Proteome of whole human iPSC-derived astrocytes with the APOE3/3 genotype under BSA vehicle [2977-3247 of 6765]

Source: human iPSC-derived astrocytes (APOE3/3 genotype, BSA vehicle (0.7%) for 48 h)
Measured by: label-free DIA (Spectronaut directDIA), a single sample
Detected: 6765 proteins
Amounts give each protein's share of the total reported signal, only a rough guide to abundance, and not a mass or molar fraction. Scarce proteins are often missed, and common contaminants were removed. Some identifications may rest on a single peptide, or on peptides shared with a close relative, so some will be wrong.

NSA2 (Ribosome biogenesis protein NSA2 homolog): 41 ppm; YTHDC1 (YTH domain-containing protein 1): 41 ppm; TENM4 (Teneurin-4): 41 ppm; NIT2 (Omega-amidase NIT2): 41 ppm; NEBL (Nebulette): 41 ppm; CCM2 (Cerebral cavernous malformations 2 protein): 41 ppm; DCAF8 (DDB1- and CUL4-associated factor 8): 41 ppm; NDUFS6 (NADH dehydrogenase [ubiquinone] iron-sulfur protein 6, mitochondrial): 41 ppm; MSH6 (DNA mismatch repair protein Msh6): 41 ppm; IMP4 (U3 small nucleolar ribonucleoprotein protein IMP4): 41 ppm.
PQBP1 (Polyglutamine-binding protein 1): 41 ppm; WDR97 (WD repeat-containing protein 97): 41 ppm; GOLGA4 (Golgin subfamily A member 4): 41 ppm; TCERG1 (Transcription elongation regulator 1): 41 ppm; CHMP1A (Charged multivesicular body protein 1a): 41 ppm; GALE (UDP-glucose 4-epimerase): 41 ppm; CLYBL (Citramalyl-CoA lyase, mitochondrial): 41 ppm; BAIAP2L1 (BAR/IMD domain-containing adapter protein 2-like 1): 41 ppm; CYB5A (Cytochrome b5): 41 ppm; EIF3F (Eukaryotic translation initiation factor 3 subunit F): 41 ppm.
FTH1 (Ferritin heavy chain): 41 ppm; COQ8A (Atypical kinase COQ8A, mitochondrial): 41 ppm; SLC1A5 (Neutral amino acid transporter B(0)): 41 ppm; COL16A1 (Collagen alpha-1(XVI) chain): 41 ppm; RPL7L1 (Ribosomal protein uL30-like): 41 ppm; CCDC9B (Coiled-coil domain-containing protein 9B): 41 ppm; DYNC1I2 (Cytoplasmic dynein 1 intermediate chain 2): 41 ppm; HAGH (Hydroxyacylglutathione hydrolase, mitochondrial): 41 ppm; THOP1 (Thimet oligopeptidase): 41 ppm; DNAH5 (Dynein axonemal heavy chain 5): 41 ppm.
SUPT6H (Transcription elongation factor SPT6): 41 ppm; ARL1 (ADP-ribosylation factor-like protein 1): 41 ppm; SLC39A7 (Zinc transporter SLC39A7): 41 ppm; RANBP2 (E3 SUMO-protein ligase RanBP2): 41 ppm; TMT1B (Thiol S-methyltransferase TMT1B): 41 ppm; COPB2 (Coatomer subunit beta'): 41 ppm; TPST1 (Protein-tyrosine sulfotransferase 1): 41 ppm; SCO2 (Protein SCO2 homolog, mitochondrial): 41 ppm; STX8 (Syntaxin-8): 41 ppm; CASP3 (Caspase-3): 41 ppm.
STRAP (Serine-threonine kinase receptor-associated protein): 41 ppm; WNK3 (Serine/threonine-protein kinase WNK3): 41 ppm; HAX1 (HCLS1-associated protein X-1): 40 ppm; B3GLCT (Beta-1,3-glucosyltransferase): 40 ppm; ERBB2 (Receptor tyrosine-protein kinase erbB-2): 40 ppm; SLC35E1 (Solute carrier family 35 member E1): 40 ppm; CLU (Clusterin): 40 ppm; MPC1 (Mitochondrial pyruvate carrier 1): 40 ppm; PGAP1 (GPI inositol-deacylase): 40 ppm; PSMD9 (26S proteasome non-ATPase regulatory subunit 9): 40 ppm.
PNPLA8 (Calcium-independent phospholipase A2-gamma): 40 ppm; FBLIM1 (Filamin-binding LIM protein 1): 40 ppm; CLIP1 (CAP-Gly domain-containing linker protein 1): 40 ppm; AMOTL1 (Angiomotin-like protein 1): 40 ppm; ATF7 (Cyclic AMP-dependent transcription factor ATF-7): 40 ppm; NLRX1 (NLR family member X1): 40 ppm; AHDC1 (Transcription factor Gibbin): 40 ppm; WDR36 (WD repeat-containing protein 36): 40 ppm; UFD1 (Ubiquitin recognition factor in ER-associated degradation protein 1): 40 ppm; SPPL2A (Signal peptide peptidase-like 2A): 40 ppm.
GAN (Gigaxonin): 40 ppm; DDX47 (Probable ATP-dependent RNA helicase DDX47): 40 ppm; NUP188 (Nucleoporin NUP188): 40 ppm; TPST2 (Protein-tyrosine sulfotransferase 2): 40 ppm; MTR (Methionine synthase): 40 ppm; JMJD6 (Bifunctional arginine demethylase and lysyl-hydroxylase JMJD6): 40 ppm; ACSL4 (Long-chain-fatty-acid--CoA ligase 4): 40 ppm; MARCKSL1 (MARCKS-related protein): 40 ppm; HIF1AN (Hypoxia-inducible factor 1-alpha inhibitor): 40 ppm; TIAL1 (Nucleolysin TIAR): 40 ppm.
CHD5 (Chromodomain-helicase-DNA-binding protein 5): 40 ppm; PCDHA8 (Protocadherin alpha-8): 40 ppm; IGF2BP1 (Insulin-like growth factor 2 mRNA-binding protein 1): 40 ppm; NRP2 (Neuropilin-2): 40 ppm; FUT8 (Alpha-(1,6)-fucosyltransferase): 40 ppm; TPCN1 (Two pore channel protein 1): 40 ppm; VPS26B (Vacuolar protein sorting-associated protein 26B): 40 ppm; AIMP2 (Aminoacyl tRNA synthase complex-interacting multifunctional protein 2): 40 ppm; PUS1 (Pseudouridylate synthase 1 homolog): 40 ppm; GABPA (GA-binding protein alpha chain): 40 ppm.
MED4 (Mediator of RNA polymerase II transcription subunit 4): 40 ppm; GRIN2C (Glutamate receptor ionotropic, NMDA 2C): 40 ppm; PTPN23 (Tyrosine-protein phosphatase non-receptor type 23): 40 ppm; SELENON (Selenoprotein N): 40 ppm; VTA1 (Vacuolar protein sorting-associated protein VTA1 homolog): 40 ppm; UBXN6 (UBX domain-containing protein 6): 40 ppm; TMEM179B (Transmembrane protein 179B): 40 ppm; NEDD4L (E3 ubiquitin-protein ligase NEDD4-like): 40 ppm; MTMR9 (Myotubularin-related protein 9): 40 ppm; DNAJC14 (DnaJ homolog subfamily C member 14): 40 ppm.
ADA (Adenosine deaminase): 40 ppm; GULP1 (PTB domain-containing engulfment adapter protein 1): 40 ppm; WDR3 (WD repeat-containing protein 3): 40 ppm; TMOD2 (Tropomodulin-2): 40 ppm; NXF1 (Nuclear RNA export factor 1): 40 ppm; PSME2 (Proteasome activator complex subunit 2): 40 ppm; SEC13 (Protein SEC13 homolog): 40 ppm; PRMT5 (Protein arginine N-methyltransferase 5): 40 ppm; SLFN5 (Schlafen family member 5): 40 ppm; VCPIP1 (Deubiquitinating protein VCPIP1): 40 ppm.
PSMD8 (26S proteasome non-ATPase regulatory subunit 8): 40 ppm; CSNK1G2 (Casein kinase I isoform gamma-2): 39 ppm; DNPEP (Aspartyl aminopeptidase): 39 ppm; TM7SF3 (Transmembrane 7 superfamily member 3): 39 ppm; PDCD4 (Programmed cell death protein 4): 39 ppm; PSAT1 (Phosphoserine aminotransferase): 39 ppm; EPN1 (Epsin-1): 39 ppm; PDLIM5 (PDZ and LIM domain protein 5): 39 ppm; MRPS30 (Large ribosomal subunit protein mL65): 39 ppm; MBLAC2 (Acyl-coenzyme A thioesterase MBLAC2): 39 ppm.
CTPS1 (CTP synthase 1): 39 ppm; UQCC2 (Ubiquinol-cytochrome c reductase complex assembly factor 2): 39 ppm; PRKAA1 (5'-AMP-activated protein kinase catalytic subunit alpha-1): 39 ppm; LTBP3 (Latent-transforming growth factor beta-binding protein 3): 39 ppm; DHX30 (ATP-dependent RNA helicase DHX30): 39 ppm; ANK3 (Ankyrin-3): 39 ppm; TMPPE (Transmembrane protein with metallophosphoesterase domain): 39 ppm; PKD2 (Polycystin-2): 39 ppm; BAIAP2 (BAR/IMD domain-containing adapter protein 2): 39 ppm; DIMT1 (Dimethyladenosine transferase): 39 ppm.
ZCCHC8 (Zinc finger CCHC domain-containing protein 8): 39 ppm; TSPAN5 (Tetraspanin-5): 39 ppm; ATXN10 (Ataxin-10): 39 ppm; ECM1 (Extracellular matrix protein 1): 39 ppm; EMP3 (Epithelial membrane protein 3): 39 ppm; TMEM63A (Mechanosensitive cation channel TMEM63A): 39 ppm; F13A1 (Coagulation factor XIII A chain): 39 ppm; RHOA (Transforming protein RhoA): 39 ppm; GIT1 (ARF GTPase-activating protein GIT1): 39 ppm; SLC38A7 (Sodium-coupled neutral amino acid transporter 7): 39 ppm.
BAX (Apoptosis regulator BAX): 39 ppm; GSPT1 (Eukaryotic peptide chain release factor GTP-binding subunit ERF3A): 39 ppm; ATAD3A (ATPase family AAA domain-containing protein 3A): 39 ppm; HGSNAT (Heparan-alpha-glucosaminide N-acetyltransferase): 39 ppm; LIX1L (LIX1-like protein): 39 ppm; CAP2 (Adenylyl cyclase-associated protein 2): 39 ppm; PSMG2 (Proteasome assembly chaperone 2): 39 ppm; ZHX2 (Zinc fingers and homeoboxes protein 2): 39 ppm; HMOX2 (Heme oxygenase 2): 39 ppm; GPX4 (Phospholipid hydroperoxide glutathione peroxidase GPX4): 39 ppm.
OS9 (Protein OS-9): 39 ppm; TRAF2 (TNF receptor-associated factor 2): 39 ppm; CYTH3 (Cytohesin-3): 39 ppm; HDGFL2 (Hepatoma-derived growth factor-related protein 2): 39 ppm; PCBP3 (Poly(rC)-binding protein 3): 39 ppm; FBXL4 (F-box/LRR-repeat protein 4): 39 ppm; REXO2 (Oligoribonuclease, mitochondrial): 39 ppm; AAAS (Aladin): 39 ppm; GPC4 (Glypican-4): 39 ppm; RPS19BP1 (Active regulator of SIRT1): 39 ppm.
MRPL12 (Large ribosomal subunit protein bL12m): 39 ppm; SEC24D (Protein transport protein Sec24D): 39 ppm; SYNGR2 (Synaptogyrin-2): 39 ppm; METAP1 (Methionine aminopeptidase 1): 39 ppm; COA7 (Cytochrome c oxidase assembly factor 7): 39 ppm; TXN2 (Thioredoxin, mitochondrial): 39 ppm; COPS3 (COP9 signalosome complex subunit 3): 39 ppm; MRPL42 (Large ribosomal subunit protein mL42): 38 ppm; LSM8 (U6 snRNA-associated Sm-like protein LSm8): 38 ppm; GET1 (Guided entry of tail-anchored proteins factor 1): 38 ppm.
ATP2A1 (Sarcoplasmic/endoplasmic reticulum calcium ATPase 1): 38 ppm; SORL1 (Sortilin-related receptor): 38 ppm; PECR (Peroxisomal trans-2-enoyl-CoA reductase): 38 ppm; GRK4 (G protein-coupled receptor kinase 4): 38 ppm; BOK (Bcl-2-related ovarian killer protein): 38 ppm; ARF5 (ADP-ribosylation factor 5): 38 ppm; CA9 (Carbonic anhydrase 9): 38 ppm; EXT2 (Exostosin-2): 38 ppm; TPT1 (Translationally-controlled tumor protein): 38 ppm; CHTOP (Chromatin target of PRMT1 protein): 38 ppm.
ATP2B3 (Plasma membrane calcium-transporting ATPase 3): 38 ppm; PIP4P1 (Type 1 phosphatidylinositol 4,5-bisphosphate 4-phosphatase): 38 ppm; TAOK3 (Serine/threonine-protein kinase TAO3): 38 ppm; GOLGA2 (Golgin subfamily A member 2): 38 ppm; ARFGAP2 (ADP-ribosylation factor GTPase-activating protein 2): 38 ppm; CENPV (Centromere protein V): 38 ppm; HDAC6 (Protein deacetylase HDAC6): 38 ppm; GCHFR (GTP cyclohydrolase 1 feedback regulatory protein): 38 ppm; TNS1 (Tensin-1): 38 ppm; NUP54 (Nucleoporin p54): 38 ppm.
CCDC9 (Coiled-coil domain-containing protein 9): 38 ppm; KCNA4 (Potassium voltage-gated channel subfamily A member 4): 38 ppm; OXA1L (Mitochondrial inner membrane protein OXA1L): 38 ppm; MRPS6 (Small ribosomal subunit protein bS6m): 38 ppm; XDH (Xanthine dehydrogenase/oxidase): 38 ppm; LDB1 (LIM domain-binding protein 1): 38 ppm; MTHFD2 (Bifunctional methylenetetrahydrofolate dehydrogenase/cyclohydrolase, mitochondrial): 38 ppm; HSD17B7 (3-keto-steroid reductase/17-beta-hydroxysteroid dehydrogenase 7): 38 ppm; RTCA (RNA 3'-terminal phosphate cyclase): 38 ppm; ARMCX1 (Armadillo repeat-containing X-linked protein 1): 38 ppm.
ZFYVE21 (Zinc finger FYVE domain-containing protein 21): 38 ppm; PEX10 (Peroxisome biogenesis factor 10): 38 ppm; FMR1 (Fragile X messenger ribonucleoprotein 1): 38 ppm; M6PR (Cation-dependent mannose-6-phosphate receptor): 38 ppm; MT-CYB (Cytochrome b): 38 ppm; HACL1 (2-hydroxyacyl-CoA lyase 1): 38 ppm; TTC17 (Tetratricopeptide repeat protein 17): 38 ppm; TBC1D4 (TBC1 domain family member 4): 38 ppm; TRIP12 (E3 ubiquitin-protein ligase TRIP12): 38 ppm; HCCS (Holocytochrome c-type synthase): 38 ppm.
TCEAL3 (Transcription elongation factor A protein-like 3): 38 ppm; ABCA3 (Phospholipid-transporting ATPase ABCA3): 38 ppm; LTBP4 (Latent-transforming growth factor beta-binding protein 4): 38 ppm; GGCX (Vitamin K-dependent gamma-carboxylase): 38 ppm; FAM210A (Protein FAM210A): 38 ppm; CAND2 (Cullin-associated NEDD8-dissociated protein 2): 38 ppm; RBM17 (Splicing factor 45): 38 ppm; ZNF638 (Zinc finger protein 638): 38 ppm; SYNE2 (Nesprin-2): 38 ppm; CSK (Tyrosine-protein kinase CSK): 38 ppm.
CRMP1 (Dihydropyrimidinase-related protein 1): 38 ppm; SELENOT (Thioredoxin reductase-like selenoprotein T): 38 ppm; ERI1 (3'-5' exoribonuclease 1): 38 ppm; EPB41 (Protein 4.1): 38 ppm; PEX14 (Peroxisomal membrane protein PEX14): 38 ppm; ITGB3 (Integrin beta-3): 38 ppm; LSR (Lipolysis-stimulated lipoprotein receptor): 38 ppm; MXRA8 (Matrix remodeling-associated protein 8): 38 ppm; SLITRK6 (SLIT and NTRK-like protein 6): 38 ppm; SH3GLB2 (Endophilin-B2): 38 ppm.
KLC2 (Kinesin light chain 2): 38 ppm; MAP3K7 (Mitogen-activated protein kinase kinase kinase 7): 38 ppm; GALNT5 (Polypeptide N-acetylgalactosaminyltransferase 5): 37 ppm; AHCYL1 (S-adenosylhomocysteine hydrolase-like protein 1): 37 ppm; EPHA5 (Ephrin type-A receptor 5): 37 ppm; POM121C (Nuclear envelope pore membrane protein POM 121C): 37 ppm; AIP (AH receptor-interacting protein): 37 ppm; MRM3 (rRNA methyltransferase 3, mitochondrial): 37 ppm; TMEM184C (Transmembrane protein 184C): 37 ppm; TMEM192 (Transmembrane protein 192): 37 ppm.
DCLK1 (Serine/threonine-protein kinase DCLK1): 37 ppm; TMEM104 (Transmembrane protein 104): 37 ppm; SLC20A2 (Sodium-dependent phosphate transporter 2): 37 ppm; PODNL1 (Podocan-like protein 1): 37 ppm; EIF2B4 (Translation initiation factor eIF2B subunit delta): 37 ppm; IBA57 (Iron-sulfur cluster assembly factor IBA57, mitochondrial): 37 ppm; GTF3C5 (General transcription factor 3C polypeptide 5): 37 ppm; ACOXL (Acyl-coenzyme A oxidase-like protein): 37 ppm; KPNA4 (Importin subunit alpha-3): 37 ppm; PPTC7 (Protein phosphatase PTC7 homolog): 37 ppm.
MDN1 (Midasin): 37 ppm; LONP2 (Lon protease homolog 2, peroxisomal): 37 ppm; ADCK1 (AarF domain-containing protein kinase 1): 37 ppm; MED16 (Mediator of RNA polymerase II transcription subunit 16): 37 ppm; TRNT1 (CCA tRNA nucleotidyltransferase 1, mitochondrial): 37 ppm; NCDN (Neurochondrin): 37 ppm; RAB12 (Ras-related protein Rab-12): 37 ppm; MICAL2 ([F-actin]-monooxygenase MICAL2): 37 ppm; MAOB (Amine oxidase [flavin-containing] B): 37 ppm; TBL1XR1 (F-box-like/WD repeat-containing protein TBL1XR1): 37 ppm.
DNAJC7 (DnaJ homolog subfamily C member 7): 37 ppm; FAM98B (Protein FAM98B): 37 ppm; ARHGEF7 (Rho guanine nucleotide exchange factor 7): 37 ppm; ZC3H7B (Zinc finger CCCH domain-containing protein 7B): 37 ppm; SAMD8 (Sphingomyelin synthase-related protein 1): 37 ppm; TSPAN9 (Tetraspanin-9): 37 ppm; ZC3H13 (Zinc finger CCCH domain-containing protein 13): 37 ppm; CCDC88B (Coiled-coil domain-containing protein 88B): 37 ppm; DNAJC19 (Mitochondrial import inner membrane translocase subunit TIM14): 37 ppm; HSPA2 (Heat shock-related 70 kDa protein 2): 37 ppm.
PAPLN (Papilin): 37 ppm; PRRC2A (Protein PRRC2A): 37 ppm; AMACR (Alpha-methylacyl-CoA racemase): 37 ppm; MTMR6 (Phosphatidylinositol-3,5-bisphosphate 3-phosphatase MTMR6): 37 ppm; SIRT5 (NAD-dependent protein deacylase sirtuin-5, mitochondrial): 37 ppm; ALG6 (Dolichyl pyrophosphate Man9GlcNAc2 alpha-1,3-glucosyltransferase): 37 ppm; MDK (Midkine): 37 ppm; GTF3C3 (General transcription factor 3C polypeptide 3): 37 ppm; TGFB1 (Transforming growth factor beta-1 proprotein): 37 ppm; SGPP1 (Sphingosine-1-phosphate phosphatase 1): 37 ppm.
PITPNB (Phosphatidylinositol transfer protein beta isoform): 37 ppm.